== Glycine max NADP-dependent oxidoreductase domain-containing protein (LOC100806500) ==

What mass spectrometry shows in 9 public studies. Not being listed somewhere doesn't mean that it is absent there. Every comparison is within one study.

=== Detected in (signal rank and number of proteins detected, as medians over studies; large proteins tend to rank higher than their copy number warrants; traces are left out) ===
• root | #350 of 5500 (1 study)
• seed | #410 of 3500 (1 study)
• alternative protein food | #460 of 4300 (1 study)
• radicle | #480 of 3100 (1 study)
• miso (microbial community with Glycine max) | #300 of 1200 (1 study)
• leaf | #460 of 1800 (4 studies, 410 to 1000)
• tofu | #530 of 1300 (1 study)
• leaf (Glycine max with Tetranychus urticae) | #460 of 840 (1 study)